== HDDC3, Guanosine-3',5'-bis(diphosphate) 3'-pyrophosphohydrolase MESH1, Homo sapiens (entries 1 to 159 of 319) ==

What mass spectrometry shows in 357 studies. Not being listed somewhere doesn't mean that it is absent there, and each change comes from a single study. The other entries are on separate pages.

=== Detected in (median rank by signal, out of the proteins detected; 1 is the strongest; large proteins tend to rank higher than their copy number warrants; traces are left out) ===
* imBMEP-A cells; no. 670 of 3500 (1 study)
* HEL cells; no. 880 of 5500 (1 study)
* articular chondrocytes; no. 1200 of 7200 (1 study)
* naive T cells; no. 1500 of 5400 (1 study)
* conventional CD4+ T cells; no. 1100 of 3000 (1 study)
* CD4+ T cells; no. 1500 of 5300 (2 studies, 910 to 2100)
* pancreas; no. 1300 of 3600 (6 studies, 1100 to 3500)
* HCC1937 cells; no. 1400 of 4100 (1 study)
* bone marrow plasma cells; no. 1500 of 4900 (2 studies, 300 to 2700)
* HepaRG cells; no. 1000 of 2200 (2 studies, 880 to 1200)
* CD8+ T cells; no. 1100 of 2400 (2 studies, 900 to 1300)
* melanoma tumor; no. 1200 of 2700 (1 study)
* exocrine pancreas; no. 1700 of 5800 (2 studies, 920 to 2500)
* leukemic stem/progenitor cells; no. 2000 of 7800 (1 study)
* AMO-1 cells; no. 1400 of 3900 (2 studies, 1000 to 1800)
* induced regulatory T cells; no. 1400 of 3500 (1 study)
* memory T cells; no. 1700 of 5500 (1 study)
* hepatocyte spheroids; no. 1400 of 3200 (1 study)
* exocrine pancreas parenchyma; no. 1900 of 5900 (1 study)
* pancreatic islets; no. 1700 of 4700 (3 studies, 1600 to 4700)
* iPSC-derived retinal pigment epithelium; no. 2200 of 7600 (1 study)
* Huh7 xenograft tumor (Homo sapiens with Mus musculus); no. 1700 of 4400 (1 study)
* hepatocytes; no. 1600 of 3800 (6 studies, 1200 to 2200)
* T cells; no. 1600 of 3700 (2 studies, 1200 to 2000)
* neutrophils; no. 1600 of 3800 (2 studies, 1200 to 2100)
* regulatory T cells; no. 1500 of 3100 (1 study)
* peripheral blood mononuclear cells; no. 2000 of 5900 (3 studies, 1500 to 3500)
* spleen; no. 1500 of 3200 (1 study)
* CD34+ hematopoietic stem/progenitor cells; no. 2300 of 7000 (1 study)
* cartilage chondrocytes; no. 1500 of 3100 (1 study)
* mobilized peripheral blood CD34+ cells; no. 2500 of 8300 (1 study)
* peripheral blood leukocytes; no. 1800 of 4100 (1 study)
* placenta; no. 1400 of 2500 (1 study)
* naive B cells; no. 1600 of 3300 (2 studies, 1200 to 1900)
* dermal fibroblasts; no. 2200 of 6300 (2 studies, 2100 to 2400)
* kidney cortex; no. 2200 of 6200 (1 study)
* 293T cells (Homo sapiens with Severe acute respiratory syndrome coronavirus 2); no. 2500 of 7600 (1 study)
* hepatocyte-like cells; no. 1600 of 3300 (1 study)
* 293T cells; no. 2500 of 7600 (1 study)
* adrenal gland; no. 2000 of 4900 (2 studies)
* jejunal mucosa; no. 2300 of 6400 (1 study)
* hematopoietic stem cells; no. 1700 of 3500 (1 study)
* nasal mucosa; no. 1800 of 4000 (1 study)
* OCI cells; no. 1600 of 2900 (1 study)
* EBC-1 cells; no. 2100 of 5000 (2 studies, 1900 to 2200)
* Expi293F cells; no. 1700 of 3400 (1 study)
* retinal pigment epithelium; no. 2500 of 7100 (1 study)
* jejunal enterocytes; no. 2400 of 6200 (1 study)
* LNCaP cells; no. 2400 of 6400 (4 studies, 1300 to 4200)
* A549 cells (Homo sapiens with Influenza B virus); no. 2200 of 5300 (1 study)
* A549 cells (Homo sapiens with Influenza A virus); no. 2300 of 5600 (3 studies, 2100 to 3000)
* U937 cells; no. 2100 of 4600 (4 studies, 420 to 3900)
* kidney; no. 2100 of 4500 (1 study)
* liver; no. 2200 of 4800 (16 studies, middle half 1700 to 2700)
* A549-ACE2 cells (Homo sapiens with Severe acute respiratory syndrome-related coronavirus); no. 2400 of 5700 (1 study)
* CD4+CCR6+ T cells; no. 2300 of 5000 (1 study)
* synovial membrane; no. 2800 of 7000 (1 study)
* embryonic stem cells; no. 2800 of 7200 (1 study)
* MFM223 and MDA-MB-231 cells; no. 2800 of 6900 (1 study)
* colon mucosa; no. 2200 of 4200 (1 study)
* primary hepatocytes; no. 2500 of 5400 (2 studies, 2400 to 2600)
* lung; no. 3200 of 8800 (3 studies, 2600 to 3800)
* MCF7-TR cells; no. 1900 of 3100 (1 study)
* aortic endothelial cells; no. 3200 of 8600 (1 study)
* pancreatic neuroendocrine neoplasm; no. 2900 of 7000 (1 study)
* interventricular septum; no. 2600 of 5400 (1 study)
* Huh7 cells (Homo sapiens with Severe acute respiratory syndrome coronavirus 2); no. 3100 of 7600 (1 study)
* C3A cells; no. 2100 of 3400 (1 study)
* cardiac endothelial cells; no. 3300 of 8400 (1 study)
* A549 cells (Homo sapiens with Severe acute respiratory syndrome coronavirus 2); no. 2400 of 4500 (3 studies, 2100 to 3500)
* colorectal tumor; no. 3600 of 10000 (1 study)
* KMS-34 cells; no. 2500 of 4700 (1 study)
* left ventricle; no. 2900 of 6200 (3 studies, 2400 to 4500)
* AML cells; no. 2900 of 6300 (2 studies, 2000 to 3800)
* RPMI-8226 cells; no. 2900 of 6200 (2 studies, 2200 to 3600)
* low-grade serous ovarian carcinoma cell lines; no. 2700 of 5500 (1 study)
* hepatic progenitor cells; no. 2100 of 3400 (1 study)
* pancreatic tumor; no. 3300 of 8200 (2 studies, 2200 to 4500)
* 2-cell embryo; no. 2900 of 6100 (1 study)
* pancreatic stroma; no. 2700 of 5300 (1 study)
* microglia; no. 3200 of 7200 (1 study)
* dorsolateral prefrontal cortex; no. 2000 of 2800 (1 study)
* right atrium; no. 2700 of 5200 (2 studies, 2500 to 2900)
* KM12C cells; no. 3100 of 6800 (1 study)
* LS180 cells; no. 3900 of 11000 (1 study)
* Ramos cells; no. 3100 of 6600 (3 studies, 2200 to 4300)
* LNCaP AI cells; no. 3100 of 6700 (1 study)
* HEK293 Flp-In cells; no. 3500 of 8400 (1 study)
* activated CD4+ T cells; no. 2200 of 3400 (1 study)
* liver endothelial cells; no. 3500 of 8400 (1 study)
* MV4-11 cells; no. 3100 of 6700 (4 studies, 1200 to 3800)
* SK-MEL-147 cells; no. 3400 of 8000 (1 study)
* Caco-2 cells; no. 2800 of 5200 (1 study)
* trophectoderm-like cells; no. 3600 of 8600 (1 study)
* brain endothelial cells; no. 3600 of 8500 (1 study)
* CD3+ T cells; no. 2200 of 3100 (1 study)
* HL-60 cells; no. 2600 of 4600 (2 studies, 1700 to 3500)
* EOL-1 cells; no. 3000 of 5900 (1 study)
* renal proximal tubular epithelial cells; no. 3400 of 7500 (1 study)
* Merkel cell carcinoma xenograft tumor (Homo sapiens with Mus musculus); no. 4000 of 11000 (1 study)
* OCI-AML3 cells; no. 2800 of 5200 (2 studies, 2100 to 3500)
* iPSC-derived macrophages; no. 3700 of 9100 (1 study)
* liver spheroids; no. 3000 of 5900 (1 study)
* HEK293T cells; no. 3000 of 5800 (25 studies, middle half 1900 to 4100)
* blood outgrowth endothelial cells; no. 3600 of 8300 (1 study)
* jejunal enteroids; no. 3200 of 6700 (1 study)
* LM2 cells; no. 3300 of 7100 (1 study)
* renal proximal tubular epithelial cells (Homo sapiens with BK polyomavirus); no. 3400 of 7500 (1 study)
* VCaP cells; no. 3100 of 6300 (2 studies, 2900 to 3400)
* lung endothelial cells; no. 3700 of 8500 (1 study)
* choroid plexus organoids; no. 3200 of 6300 (1 study)
* mesenchymal stem cells; no. 3300 of 6900 (2 studies, 3300 to 3400)
* kidney tubules; no. 2800 of 5000 (1 study)
* kidney endothelial cells; no. 3700 of 8500 (1 study)
* OCI-AML2 cells; no. 2900 of 5200 (2 studies, 2500 to 3400)
* BT-20 cells; no. 2500 of 4000 (1 study)
* MCF-7 cells; no. 3300 of 6700 (16 studies, middle half 2600 to 4100)
* prostate cancer organoids; no. 3400 of 7100 (1 study)
* K562 cells; no. 3300 of 6500 (12 studies, middle half 3000 to 3900)
* kidney tubulointerstitium; no. 3400 of 6800 (1 study)
* hippocampus; no. 2600 of 4200 (1 study)
* skin-derived mast cells; no. 2600 of 4100 (1 study)
* 22Rv1 cells; no. 3200 of 6000 (5 studies, 2600 to 4200)
* HT-1080 cells; no. 3400 of 6900 (2 studies, 2100 to 4700)
* LS1034 cells; no. 3600 of 7900 (1 study)
* occipital cortex; no. 2500 of 3800 (1 study)
* colon; no. 2800 of 4600 (2 studies, 2600 to 3000)
* cultured adipocytes; no. 3200 of 6000 (1 study)
* brain microvascular endothelial cells; no. 3100 of 5300 (1 study)
* HepAD38 cells; no. 2800 of 4400 (1 study)
* A549 cells; no. 3500 of 6900 (14 studies, middle half 2700 to 4200)
* coronary artery endothelial cells; no. 2900 of 4700 (3 studies, 1600 to 3100)
* Flp-In 293 cells; no. 3700 of 7700 (1 study)
* HepG2 cells; no. 3600 of 7300 (9 studies, middle half 3400 to 4400)
* HCT116 cells; no. 3600 of 6900 (6 studies, 2100 to 6700)
* synovial fibroblasts; no. 3300 of 6000 (1 study)
* SK-MEL-28 cells; no. 4500 of 11000 (1 study)
* Kasumi-1 cells; no. 3100 of 5200 (2 studies, 2700 to 3500)
* Caco-2 cells (Homo sapiens with Severe acute respiratory syndrome coronavirus 2); no. 3000 of 4900 (1 study)
* cancer cell lines; no. 3700 of 7300 (1 study)
* HEK293T cells (Homo sapiens with Severe acute respiratory syndrome coronavirus 2); no. 3200 of 5200 (1 study)
* prefrontal cortex; no. 3100 of 5100 (2 studies, 830 to 5400)
* HEK293A cells; no. 2900 of 4400 (1 study)
* mammary epithelial and breast cancer cell lines; no. 2900 of 4300 (1 study)
* A375 cells; no. 3400 of 6100 (4 studies, 3000 to 3800)
* QBI-293 cells; no. 3700 of 7000 (1 study)
* ML-2 cells; no. 3400 of 5800 (1 study)
* HEK293 cells; no. 3700 of 7100 (19 studies, middle half 2800 to 4100)
* endothelial cells; no. 2900 of 4300 (1 study)
* patient-derived tumoroids; no. 3600 of 6600 (1 study)
* OCI-AML5 cells; no. 3400 of 5900 (1 study)
* ERα-CALUX cells; no. 3100 of 4700 (1 study)
* A549-ACE2 cells (Homo sapiens with Severe acute respiratory syndrome coronavirus 2); no. 3400 of 5700 (3 studies, 2300 to 4300)
* stem cell-derived islets; no. 3100 of 4700 (1 study)
* keratinocytes; no. 2900 of 4300 (1 study)
* MOLM-13 cells; no. 3400 of 5800 (3 studies, 1300 to 4900)
* colorectal cancer organoids; no. 3600 of 6200 (1 study)
* high-grade glioma; no. 3100 of 4600 (1 study)
* left atrium; no. 3300 of 5300 (1 study)